## PRR14L, Protein PRR14L in Homo sapiens

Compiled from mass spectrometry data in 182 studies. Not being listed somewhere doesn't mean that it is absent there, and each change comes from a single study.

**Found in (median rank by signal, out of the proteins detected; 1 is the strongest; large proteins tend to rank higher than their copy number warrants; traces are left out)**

- adipose-derived stem cells: no. 210 of 3100 (1 study)
- iPSC-derived midbrain progenitor cells: no. 350 of 6700 (1 study)
- high-grade glioma: no. 230 of 2300 (1 study)
- skin-derived mast cells: no. 330 of 4100 (1 study)
- RCC4 cells: no. 510 of 6300 (1 study)
- alveolar type 2 epithelial cells: no. 600 of 2600 (1 study)
- SU-DIPGXIII cells: no. 620 of 2600 (1 study)
- fibroblasts: no. 900 of 4700 (2 studies, 780 to 1000)
- trophectoderm stem cells: no. 780 of 3000 (1 study)
- D283 Med cells: no. 1400 of 9600 (1 study)
- myoblasts (Homo sapiens with Zika virus): no. 890 of 3300 (1 study)
- kidney organoids: no. 940 of 3500 (1 study)
- myoblasts: no. 990 of 3400 (1 study)
- KBM-7 cells: no. 1600 of 7500 (1 study)
- lentoid bodies: no. 2000 of 8700 (1 study)
- A1847 cells: no. 1400 of 4400 (1 study)
- bronchial epithelial cells (Homo sapiens with Severe acute respiratory syndrome-related coronavirus): no. 1600 of 5400 (1 study)
- bronchial epithelial cells (Homo sapiens with Severe acute respiratory syndrome coronavirus 2): no. 1700 of 5400 (1 study)
- bronchial epithelial cells: no. 1700 of 5500 (1 study)
- SU.86.86 cells: no. 2000 of 7900 (1 study)
- HEK293T cells (Homo sapiens with Severe acute respiratory syndrome coronavirus 2): no. 1700 of 5200 (1 study)
- esophagus: no. 1500 of 3400 (1 study)
- HEK293 Flp-In cells: no. 2400 of 8400 (1 study)
- induced hepatocytes: no. 2000 of 5900 (1 study)
- OCI-Ly1 cells: no. 2400 of 7900 (1 study)
- SCC-25 cells: no. 1600 of 3300 (1 study)
- PANC-1 cells: no. 2500 of 8200 (2 studies, 2000 to 3000)
- HSMM-C3 cells: no. 1800 of 4100 (1 study)
- dental pulp stem cells: no. 1800 of 4400 (1 study)
- RKO cells: no. 2100 of 5600 (2 studies, 770 to 3500)
- THP-1 macrophages: no. 1800 of 4000 (2 studies, 250 to 3400)
- MCF7 cells: no. 2000 of 4200 (7 studies, 510 to 4000)
- BeWo b30 cells: no. 1800 of 3300 (1 study)
- JJN-3 cells: no. 2900 of 8400 (1 study)
- dermal lymphatic endothelial cells: no. 2200 of 4600 (1 study)
- cancer cell lines: no. 2700 of 7300 (1 study)
- NT2-D1 cells: no. 2200 of 4800 (1 study)
- NCI-H1650 cells: no. 1900 of 3300 (1 study)
- BEAS-2B cells: no. 1700 of 2600 (1 study)
- Huh7 xenograft tumor (Homo sapiens with Mus musculus): no. 2200 of 4400 (1 study)
- RC-K8 cells: no. 2900 of 7800 (1 study)
- KYSE-270 cells: no. 3000 of 8300 (1 study)
- RH36 cells: no. 2200 of 4300 (1 study)
- SK-OV-3 cells: no. 2300 of 4800 (1 study)
- SCC13 cells: no. 2300 of 4400 (1 study)
- NCI-H929 cells: no. 3200 of 8500 (1 study)
- 1321N1 cells: no. 3800 of 11000 (1 study)
- brain microvascular endothelial cells: no. 2300 of 4100 (1 study)
- iPSC-derived cardiac cells: no. 3000 of 6800 (1 study)
- Jurkat cells: no. 3300 of 8100 (2 studies, 1500 to 5100)
- C3A cells: no. 2200 of 3400 (1 study)
- K029A cells: no. 3100 of 6600 (1 study)
- SK-MEL-28 cells: no. 4000 of 11000 (1 study)
- NB1 cells: no. 3500 of 8300 (2 studies, 1200 to 5900)
- MEL202 R625G-DEG cells: no. 3500 of 7900 (1 study)
- keratinocytes: no. 2600 of 4300 (1 study)
- QBI-293 cells: no. 3300 of 7000 (1 study)
- HaCaT cells: no. 2500 of 3900 (1 study)
- iPSC-derived myoblasts: no. 3100 of 5700 (1 study)
- LS180 cells: no. 4300 of 11000 (1 study)
- pancreatic cancer cells: no. 3000 of 5100 (2 studies, 1700 to 4200)
- embryonic stem cells: no. 3800 of 8100 (4 studies, 3000 to 4700)
- ovarian tumor: no. 3400 of 6400 (1 study)
- mesenchymal stem cells: no. 3500 of 6300 (1 study)
- HEK293 cells: no. 3700 of 7100 (9 studies, middle half 2900 to 4700)
- HT-29 cells: no. 3700 of 7100 (2 studies, 3300 to 4200)
- K562 cells: no. 3800 of 7500 (4 studies, 3300 to 4800)
- HBEC3-KT cells: no. 3000 of 4600 (1 study)
- skin organoid epidermis: no. 3800 of 7100 (1 study)
- skull: no. 3300 of 5100 (1 study)
- LP-1 cells: no. 4100 of 8100 (1 study)
- 22Rv1 cells: no. 3900 of 7300 (1 study)
- COR-L24 cells: no. 4300 of 8500 (1 study)
- T2 cells: no. 3200 of 4700 (1 study)
- MAST109 cells: no. 4400 of 8700 (1 study)
- Mast97 cells: no. 4500 of 8700 (1 study)
- induced pluripotent stem cells: no. 4200 of 7900 (10 studies, middle half 3100 to 4700)
- Merkel cell carcinoma xenograft tumor (Homo sapiens with Mus musculus): no. 4900 of 11000 (1 study)
- foreskin fibroblasts: no. 4500 of 9000 (1 study)
- HEK293T cells: no. 4200 of 7400 (10 studies, middle half 2400 to 4700)
- A375 cells: no. 4000 of 6800 (2 studies, 2700 to 5300)
- MDA-MB-468 cells: no. 5100 of 11000 (1 study)
- U251 cells: no. 3500 of 5200 (1 study)
- HCT116 cells: no. 4500 of 8400 (4 studies, 3800 to 5400)
- SH-SY5Y cells: no. 4800 of 9400 (5 studies, 3300 to 6700)
- iPSC-derived dopaminergic neurons: no. 4700 of 8800 (1 study)
- VCaP cells: no. 4200 of 7100 (1 study)
- vertebra bone marrow: no. 3700 of 5400 (1 study)
- 2-cell embryo: no. 3900 of 6100 (1 study)
- T-REx-293 cells: no. 3600 of 5200 (1 study)
- OPM-2 cells: no. 4600 of 8100 (1 study)
- TT cells: no. 4600 of 8100 (1 study)
- KCNR cells: no. 4800 of 8700 (1 study)
- THP-1 cells: no. 4100 of 6500 (2 studies, 3700 to 4600)
- SKOV3-IP1 cells: no. 4200 of 6300 (1 study)
- embryoid bodies: no. 4500 of 7200 (1 study)
- SK-N-BE(2) cells: no. 4100 of 6000 (1 study)
- VL-17A cells: no. 4200 of 6100 (1 study)
- NALM-6 cells: no. 4900 of 8100 (1 study)
- THP-1 macrophages (Homo sapiens with Vaccinia virus): no. 4700 of 7200 (1 study)
- Ewing sarcoma cells: no. 4700 of 7300 (1 study)
- SUM159PT cells: no. 4700 of 7200 (1 study)
- OV81.2 cells: no. 4700 of 7200 (1 study)
- KM12 cells: no. 4500 of 6700 (1 study)
- Ishikawa cells: no. 4700 of 6800 (1 study)
- hESC-derived organoids: no. 4800 of 7200 (1 study)
- MCF7 and T47D cells: no. 5000 of 7400 (1 study)
- cardiac endothelial cells: no. 5300 of 8400 (1 study)
- U937 cells: no. 4900 of 7300 (1 study)
- Flp-In T-REx 293 cells: no. 5300 of 8300 (1 study)
- IMR-90 cells: no. 5000 of 7500 (1 study)
- trophectoderm-like cells: no. 5400 of 8600 (1 study)
- LM2 cells: no. 5000 of 7400 (1 study)
- MD55A3 cells: no. 5100 of 7700 (1 study)
- HAP1 cells: no. 5100 of 7600 (5 studies, 3400 to 5500)
- Flp-In 293 cells: no. 5100 of 7700 (1 study)
- MDA-MB-231 cells: no. 5700 of 9400 (3 studies, 1100 to 6000)
- HT-1080 cells: no. 5500 of 8500 (2 studies, 5400 to 5600)
- BT-20 cells: no. 5400 of 8100 (1 study)
- MM.1S cells: no. 5500 of 8300 (1 study)
- prostate cancer cells: no. 6000 of 9600 (1 study)
- U2OS cells: no. 6000 of 8700 (2 studies, 4900 to 7000)
- SNU-C5 cells (Homo sapiens with Escherichia coli): no. 6200 of 9100 (1 study)
- iPSC-derived cardiomyocytes: no. 7200 of 11000 (1 study)

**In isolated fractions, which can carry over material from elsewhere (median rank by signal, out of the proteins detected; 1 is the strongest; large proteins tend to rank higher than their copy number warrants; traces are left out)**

- HEK293 cells, polysome fractions 9-10: no. 190 of 2900 (1 study)
- trophectoderm stem cells, nanovesicles: no. 320 of 2100 (1 study)
- IMR-90 cells, soluble fraction: no. 1100 of 7100 (1 study)

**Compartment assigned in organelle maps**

- nucleus: U2OS cells, NCI-H1568 cells, NCI-H1975 cells, NCI-H2009 cells, NCI-H727 cells, Flp-In 293 cells
- nucleosol: HCC827 cells, MCF7 cells

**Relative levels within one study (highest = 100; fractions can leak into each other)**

- endometrium cancer cell lines 100, bone cancer cell lines 72, autonomic ganglia cancer cell lines 72, esophagus cancer cell lines 68, down to thyroid cancer cells 26
- MDA-MB-453 cells 100, SUM185PE cells 85, HCC1599 cells 80, HCC2157 cells 76, down to MDA-MB-231 cells 53
- induced pluripotent stem cells 100, HT-29 cells 51, RKO cells 46
- embryonic stem cells 100, embryoid bodies 78, foreskin fibroblasts 55
- embryonic stem cells 100, embryoid bodies 76, foreskin fibroblasts 58
- SU.86.86 cells 100, KYSE-270 cells 49, COR-L24 cells 26, TT cells 20
- fractions of trophectoderm stem cells: nanovesicles 100, whole 33, extracellular vesicles 8
- HEK293T cells 100, HCT116 cells 79, U2OS cells 61, RPE1 cells 49
- fractions of neural stem cells: cytosol 100, nucleus 66, whole 48
- fractions of HEK293T cells: whole 100, microsomes 85, REEP5-positive ER membrane vesicles 57

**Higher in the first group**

- EBV infection (28 days) vs uninfected [primary B cells isolated from human peripheral blood and cultured]: 1.8× (n=3)
- development group (neonates and infants) vs children and adults [brain microvessels isolated from post-mortem human cortex]: 3.5× (n=10)
- replicative senescent vs proliferative, both ATP-supplemented [NP-40-soluble fraction of human IMR90 lung fibroblasts]: 2.9× (n=4)
- iPSC 201B7 vs parental dermal fibroblasts [human induced pluripotent stem cells 201B7 vs human dermal fibroblasts HDF1388 in culture]: 3× (n=3)
- day 7 of neuronal differentiation vs undifferentiated iPSCs [human KOLF2.1J iPSCs differentiated into neurons in culture]: 1.8× (n=5)
- day 10 of neuronal differentiation vs undifferentiated iPSCs [human KOLF2.1J iPSCs differentiated into neurons in culture]: 1.9× (n=5)
- day 14 of neuronal differentiation vs undifferentiated iPSCs [human KOLF2.1J iPSCs differentiated into neurons in culture]: 2.7× (n=5)
- day 21 of neuronal differentiation vs undifferentiated iPSCs [human KOLF2.1J iPSCs differentiated into neurons in culture]: 4.6× (n=5)
- day 28 of neuronal differentiation vs undifferentiated iPSCs [human KOLF2.1J iPSCs differentiated into neurons in culture]: 3.6× (n=5)
- large cell neuroendocrine carcinoma vs adenocarcinoma [early-stage non-small cell lung cancer tumours]: 1.3× (n=10)
- palbociclib (7 days) vs DMSO, in serum-containing medium [human MDA-MB-231 breast cancer cells]: 1.6× (n=2)
- palbociclib (7 days) vs DMSO, serum-free medium for the last 24 h [human MDA-MB-231 breast cancer cells]: 1.3× (n=3)
- 0.5 mM glyoxal (48 h) vs untreated [primary human umbilical vein endothelial cells (HUVEC)]: 1.5× (n=4)

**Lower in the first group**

- thalidomide-degrader-resistant vs parental [human A1847 ovarian cancer cells]: 1.6× (n=4)
- 3D culture vs 2D culture [human C3A hepatocellular carcinoma cells]: 1.8× (n=3)
- cortical organoids (IDMA medium) vs undifferentiated iPSCs [10-week cortical organoids differentiated from human induced pluripotent stem cells vs human induced pluripotent stem cells (UCLiOO017-A-1 line)]: quantified only in iPSC (n=3)
- embryoid body differentiation vs undifferentiated stem cells [embryoid bodies differentiated from human HS980 embryonic stem cells vs human HS980 embryonic stem cells]: 1.3× (n=3)
- CB039 (24 h) vs DMSO [human HCT-116 colon cancer cells]: 1.7× (n=4)
- CB093 (24 h) vs DMSO [human HCT-116 colon cancer cells]: 1.6× (n=4)
- Inflachromene (5 days) vs untreated [proliferative early-passage human IMR90 lung fibroblasts]: 1.6× (n=3)
- DMAG-17 (3 days) vs untreated [proliferative early-passage human IMR90 lung fibroblasts]: quantified only in untreated (n=3)
- day 2 vs day 0 of neuronal differentiation [H9 human embryonic stem cells differentiating into induced neurons by NGN2 induction]: 1.3× (n=2)
- day 12 vs day 0 of neuronal differentiation [H9 human embryonic stem cells differentiating into induced neurons by NGN2 induction]: 1.3× (n=2)
- day 7 of neuronal induction vs undifferentiated iPSCs [human iPSC-derived cells carrying doxycycline-inducible NGN2, cultured feeder-free]: 2.5× (n=3)
- day 17 of differentiation vs day 0 [human induced pluripotent stem cells differentiated into keratinocytes in culture]: 2.4× (n=5)
- day 5 vs day 0 of doxycycline-induced NGN3 differentiation [human NGN3-inducible iPSC-derived neurons (NGN3m line) differentiated in culture]: quantified only in Day 0 (n=3)
- chronic BRAF-inhibitor resistant vs parental, both DMSO-treated [human K029A melanoma cells]: 1.9× (n=3)
- imatinib-resistant ImR vs parental K562, both drug-free [human K562 chronic myeloid leukemia cells and their imatinib-resistant derivative ImR]: 1.4× (n=4)
- 5 uM brequinar (24 h) vs DMSO [human PaTu-8902 pancreatic cancer cells]: 1.3× (n=3)
- 5 uM brequinar (7 days) vs DMSO [human PaTu-8902 pancreatic cancer cells]: 1.6× (n=3)
- compound T (48 h) vs DMSO [human PC3 cells]: 1.6× (n=3)
- day 8 vs day 0 of neuronal induction, 2D culture [human ReNcell neural stem cells differentiated into neurons]: 1.4× (n=2)
- day 18 vs day 0 of neuronal induction, 2D culture [human ReNcell neural stem cells differentiated into neurons]: 1.6× (n=2)
- 8 days vs 0 min of differentiation [human pluripotent stem cells differentiating into cerebral organoids]: 2.1× (n=4)
- SW620 vs SW480 cells [human SW620 colorectal adenocarcinoma cells vs human SW480 colorectal adenocarcinoma cells]: 1.4× (n=3)
- MVA infection (4 h) vs mock-infected (4 h) [PMA-differentiated human THP-1 macrophages]: 1.8× (n=2)
- MVA infection (12 h) vs mock-infected (12 h) [PMA-differentiated human THP-1 macrophages]: 2.8× (n=2)
- MVA infection with cytosine arabinoside (12 h) vs mock-infected (12 h) [PMA-differentiated human THP-1 macrophages]: 2.6× (n=2)

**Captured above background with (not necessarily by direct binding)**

- RAF1 catalytic domain-TurboID vs GFP-TurboID, both in full medium [streptavidin pull-downs of biotinylated proteins from human cells with doxycycline-inducible TurboID fusions]: 2.5× (n=3)
- RAF1 catalytic domain-TurboID vs GFP-TurboID, both serum starved for 20 h [streptavidin pull-downs of biotinylated proteins from human cells with doxycycline-inducible TurboID fusions]: 2.3× (n=3)
- RAF1 catalytic domain-TurboID vs GFP-TurboID, both amino acid starved for 30 min [streptavidin pull-downs of biotinylated proteins from human cells with doxycycline-inducible TurboID fusions]: 2.1× (n=3)
- BirA*-FTO pull-down vs NLS-BirA* [streptavidin BioID pull-downs from human HEK293 T-REx Flp-In cells]: 2.6× (n=4)
- anti-IGF2BP3 pull-down vs control IgG, DMSO vehicle [anti-IGF2BP3 or control IgG immunoprecipitates from human HCT116 cells]: 37× (n=3)
- anti-IGF2BP3 pull-down vs control IgG, tunicamycin [anti-IGF2BP3 or control IgG immunoprecipitates from human HCT116 cells]: 32× (n=3)
- anti-IGF2BP3 pull-down with RNase wash vs control IgG, DMSO vehicle [anti-IGF2BP3 or control IgG immunoprecipitates from human HCT116 cells]: 47× (n=3)
- GFP-TRIB3 pull-down vs GFP alone [anti-GFP pull-downs from human HEK293T cells transiently expressing GFP-fusion proteins]: 13× (n=3)
- GFP-TRIB3 N-terminal deletion pull-down vs GFP alone [anti-GFP pull-downs from human HEK293T cells transiently expressing GFP-fusion proteins]: 21× (n=3)
- GFP-TRIB3 C-terminal deletion pull-down vs GFP alone [anti-GFP pull-downs from human HEK293T cells transiently expressing GFP-fusion proteins]: 17× (n=3)
- FLAG-STREP-Elongin-C/MYC-Elongin-B pull-down vs FLAG-STREP empty vector pull-down [anti-FLAG/STREP affinity purifications from human HEK293T cells]: quantified only in Elongin-C bait (n=3)
- TurboID-TRIM52 pull-down vs TurboID-EGFP pull-down, both with epoxomicin [streptavidin pull-downs of biotinylated proteins from human RKO cells expressing TurboID-TRIM52 vs streptavidin pull-downs of biotinylated proteins from human RKO cells expressing TurboID-EGFP]: 4.9× (n=3)

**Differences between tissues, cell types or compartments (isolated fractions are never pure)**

- cultured fibroblasts vs cultured keratinocytes [Homo sapiens]: 6.4× higher (n=5)
- foreskin fibroblasts vs H9 embryonic stem cells [Homo sapiens]: 1.8× lower (n=3)
- foreskin fibroblasts vs HS980 embryonic stem cells [Homo sapiens]: 1.7× lower (n=3)
- HT-29 cells vs iPSCs [Homo sapiens]: 2× lower (n=3)
- nucleus vs cytosol [human neural stem cells]: 1.5× lower (n=4)
- RKO cells vs iPSCs [Homo sapiens]: 2.2× lower (n=3)
- SCC-25 cells vs HSC-6 cells [Homo sapiens]: 8.3× higher (n=3)
- skull vs pelvis [Homo sapiens]: 3.2× higher (n=15)
- skull vs vertebra [Homo sapiens]: 2.6× higher (n=15)
- extracellular vesicles vs whole cell lysate [Homo sapiens trophectoderm stem cells]: 4.3× lower (n=6)

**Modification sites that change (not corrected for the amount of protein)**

- S1029 phosphorylation (Q5THK1): MRTX1257 (24 h) vs DMSO [human NCI-H358 lung cancer cells]: 1.5× lower (n=4)
- S116 phosphorylation (Q5THK1): 30 min anti-IgM stimulation vs unstimulated, both with DMSO solvent [human BL-2 Burkitt lymphoma cells]: 1.6× higher (n=2)
- S1391 phosphorylation (Q5THK1): 10% serum (10 min) vs untreated [human HaCaT cells]: 9.8× lower (n=4)
- S1641 phosphorylation (Q5THK1): 30 min anti-IgM stimulation vs unstimulated, both with DMSO solvent [human BL-2 Burkitt lymphoma cells]: 1.4× higher (n=2)
- S1994 phosphorylation (Q5THK1): 10% serum (10 min) vs untreated [human DLD-1 cells]: 24× lower (n=4)
- S437 phosphorylation (Q5THK1): 30 min anti-IgM stimulation vs unstimulated, both with DMSO solvent [human BL-2 Burkitt lymphoma cells]: 2.4× higher (n=2)
- S437 phosphorylation (Q5THK1): MRTX1257 (24 h) vs DMSO [human NCI-H358 lung cancer cells]: 1.3× lower (n=4)
- S437 phosphorylation (Q5THK1): MRTX1257 (72 h) vs DMSO [human NCI-H358 lung cancer cells]: 1.5× lower (n=4)
- S437 phosphorylation (Q5THK1): MRTX1257 (24 h) vs DMSO [human MIA PaCa-2 pancreatic cancer cells]: 1.4× lower (n=4)
- S582 phosphorylation (Q5THK1): Salmonella infection (30 min) vs uninfected [human HCT116 cells]: 1.8× higher (n=3)
- S582 phosphorylation (Q5THK1): Salmonella infection (2 h) vs uninfected [human HCT116 cells]: 2.5× higher (n=3)
- S585 phosphorylation (Q5THK1): 10% serum (10 min) vs untreated [human DLD-1 cells]: 12× higher (n=4)
- S945 phosphorylation (Q5THK1): 30 min anti-IgM stimulation vs unstimulated, both with DMSO solvent [human BL-2 Burkitt lymphoma cells]: 2.3× higher (n=2)